**Mus musculus pre-mRNA 3' end processing protein WDR33 (Wdr33)**

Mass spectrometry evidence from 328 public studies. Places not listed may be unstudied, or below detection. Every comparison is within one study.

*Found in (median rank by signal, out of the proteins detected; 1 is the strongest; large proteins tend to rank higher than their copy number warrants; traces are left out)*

• E0771 cells [no. 1000 of 6000 (1 study)]
• activated CD4+ T cells [no. 950 of 4600 (2 studies, 870 to 1000)]
• ML-1 cells [no. 1200 of 7000 (1 study)]
• lymph node T cells [no. 1300 of 7000 (1 study)]
• spermatocytes [no. 1300 of 7000 (1 study)]
• spermatogonia [no. 1300 of 5900 (2 studies, 1300 to 1400)]
• embryo head [no. 1600 of 7400 (1 study)]
• naive CD4+ T cells [no. 1200 of 3800 (3 studies, 900 to 2100)]
• induced regulatory T cells [no. 1200 of 3800 (1 study)]
• N9 microglia [no. 1600 of 6300 (1 study)]
• activated splenocytes [no. 1400 of 5000 (1 study)]
• round spermatids [no. 1600 of 6100 (2 studies, 1000 to 2100)]
• hepatocytes [no. 1600 of 6600 (3 studies, 1200 to 3200)]
• naive CD8+ T cells [no. 1400 of 4700 (2 studies, 1300 to 1500)]
• Th2 cells [no. 1800 of 7200 (2 studies, 1600 to 2000)]
• NSC-34 cells [no. 1700 of 6300 (1 study)]
• small intestine epithelium [no. 1500 of 4900 (1 study)]
• LLC cells [no. 1600 of 5500 (1 study)]
• activated B cells [no. 2000 of 7800 (2 studies, 1500 to 2500)]
• posterior presomitic mesoderm [no. 2000 of 7400 (1 study)]
• hepatoma cells [no. 2100 of 8600 (1 study)]
• colon epithelium (Mus musculus with Citrobacter rodentium) [no. 1800 of 6300 (1 study)]
• kidney medullary cells [no. 1500 of 4200 (1 study)]
• CD4+ T cells [no. 1900 of 6600 (8 studies, middle half 1600 to 2300)]
• CD8+ T cells [no. 1900 of 6700 (12 studies, middle half 1600 to 2300)]
• spleen B cells [no. 1900 of 5900 (2 studies, 1800 to 2000)]
• glomeruli [no. 2400 of 9700 (1 study)]
• forebrain excitatory neurons [no. 1700 of 4700 (1 study)]
• blood progenitor cells [no. 2300 of 8300 (1 study)]
• spinal cord stem cell cultures [no. 1800 of 4900 (1 study)]
• B16-F10 cells [no. 2200 of 7400 (1 study)]
• anterior presomitic mesoderm [no. 2200 of 7500 (1 study)]
• MH22a cells [no. 2100 of 6300 (1 study)]
• neocortex [no. 1900 of 5100 (1 study)]
• muscle stem cells [no. 2200 of 6900 (1 study)]
• somites [no. 2300 of 7500 (1 study)]
• B cells [no. 2100 of 6000 (3 studies, 1300 to 2200)]
• pluripotent stem cells [no. 2200 of 7000 (1 study)]
• glomerulus [no. 2300 of 7200 (2 studies, 1300 to 3400)]
• head [no. 2100 of 5800 (1 study)]
• colon epithelial cells [no. 2300 of 6800 (3 studies, 2100 to 2300)]
• spinal cord macrophages [no. 2600 of 8400 (1 study)]
• testis [no. 2400 of 7200 (5 studies, 1100 to 4400)]
• Neuro-2a cells [no. 2400 of 6900 (3 studies, 2000 to 2600)]
• Th17 cells [no. 2200 of 6000 (1 study)]
• blastocyst [no. 2100 of 5200 (2 studies, 1200 to 2900)]
• gastruloids [no. 2000 of 5000 (1 study)]
• thymus [no. 2600 of 7900 (2 studies, 2300 to 2800)]
• podocytes [no. 2500 of 7400 (1 study)]
• retinal progenitor cells [no. 2000 of 4700 (1 study)]
• mIMCD-3 cells [no. 2100 of 5100 (2 studies, 1800 to 2400)]
• NIH-3T3 cells [no. 2400 of 6800 (3 studies, 2100 to 2600)]
• cytotoxic T cells [no. 2400 of 6600 (5 studies, 1900 to 3000)]
• fibroblasts [no. 2400 of 6400 (2 studies, 2200 to 2600)]
• embryonic stem cells [no. 2100 of 5000 (21 studies, middle half 1800 to 2600)]
• cortical neurons (Mus musculus with West Nile virus) [no. 2100 of 4800 (1 study)]
• T cells [no. 2400 of 6100 (3 studies, 890 to 2600)]
• bone marrow pro/pre-B cells [no. 2000 of 4200 (1 study)]
• bone marrow-derived macrophages [no. 2500 of 6400 (4 studies, 1500 to 4000)]
• Pfa1 cells [no. 2000 of 4100 (1 study)]
• mast cells [no. 2500 of 6600 (1 study)]
• embryonic fibroblasts [no. 2500 of 6400 (17 studies, middle half 2100 to 3200)]
• gastric epithelial cells [no. 2100 of 4400 (1 study)]
• MEF cells [no. 2300 of 5100 (1 study)]
• neural stem cells [no. 2600 of 6500 (2 studies, 2500 to 2800)]
• cortical astrocytes [no. 2700 of 6500 (1 study)]
• microglia [no. 2600 of 6300 (7 studies, 2100 to 3500)]
• lung adenocarcinoma cells [no. 2500 of 5500 (1 study)]
• cortical GFP-negative cells [no. 2300 of 4700 (1 study)]
• MutuDC cells [no. 2700 of 6400 (1 study)]
• mini-oocytes [no. 2600 of 6000 (1 study)]
• CGR8 cells [no. 2600 of 6000 (1 study)]
• Paneth cells (Mus musculus with Salmonella enterica) [no. 2300 of 4600 (1 study)]
• Paneth cells [no. 2300 of 4600 (1 study)]
• GT1-7 cells [no. 2200 of 4200 (1 study)]
• AML cells [no. 2600 of 5600 (1 study)]
• spinal cord neural stem cells [no. 2500 of 5400 (1 study)]
• ovary [no. 2900 of 6900 (2 studies, 2500 to 3400)]
• preMegE bone marrow progenitors [no. 2300 of 4200 (1 study)]
• lineage-negative bone marrow cells [no. 2200 of 4000 (1 study)]
• BV-2 cells [no. 2800 of 6200 (3 studies, 2400 to 4800)]
• natural killer cells [no. 2400 of 4600 (2 studies, 1900 to 2800)]
• J774A.1 cells [no. 2700 of 5900 (1 study)]
• γδT17 cells [no. 2800 of 6100 (1 study)]
• oocytes [no. 2400 of 4700 (2 studies, 2200 to 2700)]
• marginal zone B cells [no. 2500 of 4900 (1 study)]
• inhibitory forebrain neurons [no. 2200 of 3800 (1 study)]
• spleen [no. 3200 of 7800 (8 studies, middle half 2400 to 3600)]
• splenic marginal zone B cells [no. 2500 of 4900 (1 study)]
• gonadal white adipocytes [no. 3100 of 7600 (1 study)]
• neuroblastoma tumor [no. 3300 of 8200 (2 studies, 3000 to 3500)]
• cortical neurons [no. 2700 of 5800 (6 studies, 2100 to 3800)]
• cardiac outflow tract [no. 2900 of 6200 (1 study)]
• immortalized bone marrow-derived macrophages [no. 2600 of 5100 (3 studies, 1700 to 2700)]
• bone marrow inflammatory monocytes [no. 3000 of 6700 (1 study)]
• lung tumor [no. 2500 of 4400 (1 study)]
• bone marrow neutrophils [no. 2300 of 3800 (2 studies, 2000 to 2600)]
• LM3 cells [no. 2800 of 5800 (1 study)]
• Ba/F3 cells [no. 2700 of 5300 (2 studies, 2400 to 3000)]
• blood basophils [no. 2300 of 3700 (1 study)]
• immortalized macrophages [no. 2600 of 4900 (1 study)]
• primary neurons [no. 3600 of 9200 (1 study)]
• BMA3.1A7 cells [no. 2800 of 5500 (1 study)]
• lung neutrophils [no. 2400 of 4000 (2 studies, 2300 to 2500)]
• forebrain [no. 3300 of 7600 (1 study)]
• peritoneal mast cells [no. 2600 of 4700 (1 study)]
• retina [no. 3000 of 6100 (5 studies, 2400 to 4900)]
• embryo [no. 2800 of 5400 (2 studies, 2200 to 3500)]
• forearm bone [no. 3100 of 6400 (1 study)]
• preCFU-E bone marrow progenitors [no. 2600 of 4400 (1 study)]
• brain endothelial cells [no. 2100 of 3100 (1 study)]
• IMG microglial cells [no. 3400 of 7700 (2 studies, 3200 to 3700)]
• femur [no. 3100 of 6200 (1 study)]
• visceral adipose tissue [no. 3600 of 8700 (1 study)]
• subcutaneous adipose tissue [no. 3600 of 8700 (1 study)]
• B16 cells [no. 2900 of 5600 (1 study)]
• neural retina [no. 3100 of 6200 (2 studies, 2700 to 3500)]
• pancreas [no. 3400 of 7400 (2 studies, 2700 to 4100)]
• Y1 cells [no. 2300 of 3400 (1 study)]
• brown adipose tissue [no. 3600 of 7900 (1 study)]
• T-cell blasts [no. 2600 of 4100 (1 study)]
• primary myoblasts [no. 2900 of 5000 (2 studies, 2000 to 3900)]
• pelvis [no. 3200 of 6100 (1 study)]
• small cell lung cancer cells [no. 3200 of 5700 (1 study)]
• intestine [no. 3600 of 7600 (3 studies, 2800 to 4200)]
• reprogrammed hepatocytes [no. 2600 of 3800 (1 study)]
• lung [no. 3500 of 7000 (7 studies, 2400 to 6400)]
• lung fibroblasts [no. 3600 of 7100 (1 study)]
• intestinal epithelial cells [no. 3700 of 7300 (1 study)]
• bone marrow monocytes [no. 2700 of 4100 (1 study)]
• MII oocytes [no. 3100 of 5200 (2 studies, 2800 to 3500)]
• liver [no. 3500 of 6300 (30 studies, middle half 2900 to 3800)]
• C2C12 cells [no. 3400 of 6100 (2 studies, 3300 to 3500)]
• CLU177 cells [no. 2800 of 4100 (1 study)]
• RAW264.7 cells [no. 3200 of 5300 (3 studies, 2900 to 3700)]
• large intestine [no. 3800 of 7300 (1 study)]
• bone marrow [no. 3900 of 7600 (2 studies, 3800 to 4000)]
• pancreatic cancer cells [no. 3700 of 7100 (1 study)]
• colon (Mus musculus with Citrobacter rodentium) [no. 3100 of 4700 (1 study)]
• brain [no. 3900 of 7600 (7 studies, 2400 to 4500)]
• pancreatic epithelial cells [no. 3300 of 5400 (1 study)]
• liver sinusoidal endothelial cells [no. 3600 of 6500 (1 study)]
• tenocytes [no. 3500 of 6200 (1 study)]
• intestinal organoids [no. 3300 of 5300 (2 studies, 3000 to 3600)]
• Hepa 1-6 cells [no. 4000 of 7800 (1 study)]
• prefrontal cortex [no. 3600 of 6200 (1 study)]
• thoracic aorta [no. 4100 of 7900 (1 study)]
• cerebellum [no. 3700 of 6600 (3 studies, 3500 to 4700)]
• colon [no. 4200 of 8200 (4 studies, 3100 to 5000)]
• late 1-cell embryo [no. 3400 of 5200 (2 studies, 3100 to 3600)]
• kidney [no. 3800 of 6600 (7 studies, 2700 to 4300)]
• heart [no. 3800 of 6500 (3 studies, 3200 to 4500)]
• small intestine [no. 3700 of 6000 (2 studies, 2700 to 4600)]
• hematopoietic progenitor cells [no. 3900 of 6600 (1 study)]
• AML12 cells [no. 3600 of 5800 (2 studies, 2800 to 4500)]
• peritoneal exudate cells [no. 3300 of 4700 (1 study)]
• blood myeloid cells [no. 3700 of 6000 (1 study)]
• diaphragm [no. 3800 of 6100 (1 study)]
• astrocytes [no. 4000 of 6800 (2 studies, 3200 to 4800)]
• striatum [no. 4300 of 7800 (3 studies, 2100 to 4800)]
• pancreatic islets [no. 4500 of 8400 (3 studies, 3800 to 5300)]
• MIN6 cells [no. 4700 of 8300 (1 study)]
• stomach [no. 4600 of 7700 (2 studies, 4400 to 4700)]
• cerebral cortex [no. 4600 of 7700 (2 studies, 4500 to 4600)]
• adipose tissue [no. 4200 of 6500 (1 study)]
• dorsal root ganglion [no. 4700 of 7900 (3 studies, 3500 to 4800)]
• proximal colon [no. 4100 of 5900 (1 study)]
• peritoneal macrophages [no. 4500 of 6800 (1 study)]
• gonadal adipose tissue [no. 4400 of 6400 (1 study)]
• hippocampus [no. 4700 of 7000 (6 studies, 2900 to 5400)]
• thalamus [no. 5400 of 8800 (1 study)]
• hippocampal neurons [no. 5300 of 8000 (1 study)]

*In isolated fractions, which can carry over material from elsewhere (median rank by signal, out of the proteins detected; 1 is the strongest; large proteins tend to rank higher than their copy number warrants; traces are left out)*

• embryonic fibroblasts, chromatin gradient fraction 2 [no. 160 of 1900 (1 study)]
• pluripotent stem cells, chromatin [no. 520 of 5600 (1 study)]
• liver, nucleus [no. 410 of 2800 (1 study)]
• early differentiated embryonic stem cells, chromatin [no. 550 of 4200 (1 study)]
• embryonic stem cells, nuclear extract [no. 520 of 3200 (2 studies, 400 to 640)]
• pachytene/diplotene/diakinesis spermatocytes, chromatin [no. 430 of 2000 (1 study)]
• embryonic stem cells, chromatin [no. 570 of 3500 (5 studies, 460 to 1100)]
• epiblast stem cells, chromatin [no. 660 of 4000 (1 study)]
• C2C12 cells, nucleus [no. 790 of 5800 (1 study)]
• embryonic stem cells, nucleus [no. 860 of 6700 (1 study)]
• forebrain excitatory neurons, nucleus [no. 490 of 2100 (1 study)]
• liver, pericentric heterochromatin [no. 520 of 2100 (1 study)]
• leptotene/zygotene spermatocytes, chromatin [no. 490 of 1700 (1 study)]
• brain, pericentric heterochromatin [no. 640 of 2800 (1 study)]
• brain, nucleus [no. 670 of 3100 (1 study)]

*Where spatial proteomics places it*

• nucleus, non-chromatin [E14TG2a cells]
• nucleus [liver]

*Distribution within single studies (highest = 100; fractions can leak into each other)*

• blastocyst 100, MII oocytes 89, late 1-cell embryo 72, morula 52, down to late 2-cell embryo 27
• microglia 100, BV-2 cells 20, cultured microglia 13
• fractions of neural stem cells: nucleus 100, whole 26, cytosol 11

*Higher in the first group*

• wild-type C. rodentium-attached cells (6 dpi) vs uninfected, in EpCAM+ colonic epithelial cells sorted from distal colon of C57BL/6 mice: 1.4-fold (n=3)
• CRM12 C. rodentium-attached cells (6 dpi) vs uninfected, in EpCAM+ colonic epithelial cells sorted from distal colon of C57BL/6 mice: 1.4-fold (n=3)
• LPS (6 h) vs untreated, in MARCKS knockout cells, in immortalized mouse macrophages with CRISPR MARCKS knockout: 1.8-fold (n=3)
• wild-type Citrobacter rodentium infection vs uninfected, in intestinal epithelial cells isolated from the colon of mice: 1.4-fold (n=2)
• osmotic stress (sucrose 450 mosm/L, 24 h) vs control medium, both Bpgm knockdown, in mouse embryonic fibroblast (MEF) cells: 1.7-fold (n=5)
• 4F mini-oocytes (day 21) vs in vivo fully grown oocytes, in oocyte-like cells (mini-oocytes) induced in culture from mouse embryonic stem cells vs fully grown oocytes collected from ovaries of mice: 2.3-fold (n=3)

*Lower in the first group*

• Compound 27 Elovl1 inhibitor (7 days) vs vehicle, in membrane fraction of bone marrow cells from INR leukemic mice co-cultured with bone marrow endothelial cells: 1.8-fold (n=3)
• 4 weeks vs 1 week of age, in brain of C57BL/6J mice: 1.8-fold (n=9)
• Elp3 knockout vs control, both with 50 nM rapamycin, in mouse EPP2 pancreatic cancer cells with doxycycline-induced Cas9: 1.5-fold (n=5)
• high-fat diet-induced obesity vs chow-fed control, in inguinal white adipose tissue of adult male C57BL/6J mice: quantified only in chow control (n=5)
• 4 weeks vs 1 week of age, in kidney of C57BL/6J mice: 1.7-fold (n=10)
• late 2-cell embryo vs late 1-cell embryo, in mouse oocytes and preimplantation embryos: 2.6-fold (n=3)
• IgE, IL-4 and IL-33 vs untreated, in cultured primary mouse mast cells: 1.5-fold (n=4)
• Cln3Δex7/8 homozygous vs control, at 12 months of age, in acutely isolated (CD11b MACS) microglia from mice: 1.6-fold (n=4)
• 24 h 2D culture of primary hepatocytes vs whole liver, in primary hepatocytes isolated from liver of adult male C57BL/6NTac mice and 2D-cultured vs liver of adult male C57BL/6NTac mice: 3.6-fold (n=8)

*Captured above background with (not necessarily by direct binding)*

• poly-dG pull-down vs poly-dA pull-down, in biotin-poly-dG (15-mer) pull-downs from brain lysate of 16-week-old C57BL/6J mice vs biotin-poly-dA (15-mer) pull-downs from brain lysate of 16-week-old C57BL/6J mice: 7.4-fold (n=2)
• anti-RBM5 rabbit antibody pull-down vs no-antibody control, wild type, in brain tissue of wild-type and R6/2 Huntington's disease model mice, co-immunoprecipitation: 11-fold (n=4)
• UV cross-linked vs non-cross-linked, wild type, in RNA-bound peptides from brain cells of 12-week-old wild-type and R6/2 Huntington's disease model mice: quantified only in WT UV (n=5)
• UV cross-linked vs non-cross-linked, R6/2 model, in RNA-bound peptides from brain cells of 12-week-old wild-type and R6/2 Huntington's disease model mice: quantified only in HD UV (n=5)
• FLAG-Eif4a2 isoform 1 pull-down vs empty FLAG vector, in anti-FLAG pull-downs from Eif4a2-knockout mouse embryonic stem cells: quantified only in Eif4a2 iso1 (n=3)
• EU-labelled vs no-EU control, 6 h of NANOG degradation, in EU-RNA click-chemistry pull-downs from mouse embryonic stem cells: quantified only in EU 6 h (n=3)
• mTurbo-RBM7 (10 min biotin) vs untagged cells (10 min biotin), in streptavidin pull-downs from mouse embryonic stem cells: quantified only in RBM7 10 min (n=3)
• Biotin-pd7SK pull-down vs scrambled Biotin-scr control, in streptavidin pull-downs with biotinylated RNA oligonucleotides from lysate of mouse NSC-34 cells: 6.9-fold (n=3)

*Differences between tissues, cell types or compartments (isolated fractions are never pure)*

• cerebellum vs frontal cortex, in Mus musculus: 1.8-fold higher (n=8)
• nuclear extract vs cytosolic fraction, in fractions of E14 mouse embryonic stem cells: 14-fold higher (n=2)
• lung vs liver, ZT7, in Mus musculus nuclear extract: 2.6-fold lower (n=3)
• nucleus vs whole cell input, in mouse neural stem cells: 3.8-fold higher (n=4)
• nucleus vs cytosol, in mouse neural stem cells: 8.7-fold higher (n=4)

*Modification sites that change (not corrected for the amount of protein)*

• S1204 phosphorylation (Q8K4P0): MEK inhibitor vs DMSO, in mouse Ba/F3 pro-B cells expressing JAK2 V617F: 5.3-fold lower (n=4)
• S1211 phosphorylation (Q8K4P0): insulin (100 nM, 10 min) vs no insulin, in dexamethasone-treated cells, in mouse 3T3-L1 adipocytes differentiated in culture: quantified only in dex insulin (n=4)
• S1211 phosphorylation (Q8K4P0): insulin (100 nM, 10 min) vs no insulin, in MPQ-treated cells, in mouse 3T3-L1 adipocytes differentiated in culture: quantified only in MPQ insulin (n=4)
• S1211 phosphorylation (Q8K4P0): TNF vs untreated, both insulin-stimulated, in mouse 3T3-L1 adipocytes differentiated in culture: 4.1-fold lower (n=4)
• S1213 phosphorylation (Q8K4P0): insulin (100 nM, 10 min) vs no insulin, in control cells, in mouse 3T3-L1 adipocytes differentiated in culture: 95-fold higher (n=6)
• S1213 phosphorylation (Q8K4P0): insulin (100 nM, 10 min) vs no insulin, in dexamethasone-treated cells, in mouse 3T3-L1 adipocytes differentiated in culture: quantified only in dex insulin (n=4)
• S1213 phosphorylation (Q8K4P0): insulin (100 nM, 10 min) vs no insulin, in MPQ-treated cells, in mouse 3T3-L1 adipocytes differentiated in culture: quantified only in MPQ insulin (n=4)
• S1213 phosphorylation (Q8K4P0): insulin (100 nM, 10 min) vs no insulin, in antimycin A-treated cells, in mouse 3T3-L1 adipocytes differentiated in culture: 19-fold higher (n=4)
• S1213 phosphorylation (Q8K4P0): chronic insulin vs untreated, both insulin-stimulated, in mouse 3T3-L1 adipocytes differentiated in culture: 26-fold lower (n=4)
• S1273 phosphorylation (Q8K4P0): insulin stimulation vs no insulin, both untreated, in 3T3-L1 adipocytes differentiated in culture from fibroblasts: 2.7-fold higher (n=4)
• S1273 phosphorylation (Q8K4P0): insulin (100 nM, 10 min) vs no insulin, in control cells, in mouse 3T3-L1 adipocytes differentiated in culture: 3-fold higher (n=6)
• S1273 phosphorylation (Q8K4P0): insulin (100 nM, 10 min) vs no insulin, in dexamethasone-treated cells, in mouse 3T3-L1 adipocytes differentiated in culture: 2-fold higher (n=4)
• S1273 phosphorylation (Q8K4P0): insulin (100 nM, 10 min) vs no insulin, in MPQ-treated cells, in mouse 3T3-L1 adipocytes differentiated in culture: 4.2-fold higher (n=4)
• S1273 phosphorylation (Q8K4P0): insulin (100 nM, 10 min) vs no insulin, in antimycin A-treated cells, in mouse 3T3-L1 adipocytes differentiated in culture: 2-fold higher (n=4)
• S1273 phosphorylation (Q8K4P0): chronic insulin vs untreated, both insulin-stimulated, in mouse 3T3-L1 adipocytes differentiated in culture: 2.6-fold lower (n=4)
• S1273 phosphorylation (Q8K4P0): ruxolitinib and EPO vs EPO alone, wild-type JAK2, in mouse Ba/F3 pro-B cells expressing JAK2: 2.7-fold lower (n=4)
• S7 phosphorylation (Q8K4P0): antimycin A vs untreated, both insulin-stimulated, in mouse 3T3-L1 adipocytes differentiated in culture: 1.6-fold lower (n=4)
• S7 phosphorylation (Q8K4P0): quizartinib (24 h) vs untreated, in mouse Ba/F3 cells expressing FLT3-ITD with the insertion in the juxtamembrane domain: 1.5-fold lower (n=4)
• S999 phosphorylation (Q8K4P0): BCNU and auranofin (2 h) vs untreated, both stimulated with insulin, in 3T3-L1 adipocytes differentiated in culture from fibroblasts: 2-fold higher (n=4)
• S999 phosphorylation (Q8K4P0): insulin (100 nM, 10 min) vs no insulin, in control cells, in mouse 3T3-L1 adipocytes differentiated in culture: 4.5-fold higher (n=6)
• S999 phosphorylation (Q8K4P0): insulin (100 nM, 10 min) vs no insulin, in dexamethasone-treated cells, in mouse 3T3-L1 adipocytes differentiated in culture: 4.6-fold higher (n=4)
• S999 phosphorylation (Q8K4P0): insulin (100 nM, 10 min) vs no insulin, in TNF-treated cells, in mouse 3T3-L1 adipocytes differentiated in culture: 3.1-fold higher (n=4)
• S999 phosphorylation (Q8K4P0): insulin (100 nM, 10 min) vs no insulin, in MPQ-treated cells, in mouse 3T3-L1 adipocytes differentiated in culture: 5.8-fold higher (n=4); this study has 3 more such comparisons
• S999 phosphorylation (Q8K4P0): 32 °C vs 37 °C, both in 350 mOsm/l medium, in quiescent primary lung fibroblasts from mice, grown to confluence in culture: 2.4-fold lower (n=2)
• S999 phosphorylation (Q8K4P0): compound 258 (2 h) vs vehicle (2 h), in muscle bundles of mice: 1.6-fold higher (n=5)
• S999 phosphorylation (Q8K4P0): norepinephrine (30 min) vs untreated, in isolated pancreatic islets of mice: 1.3-fold lower (n=3)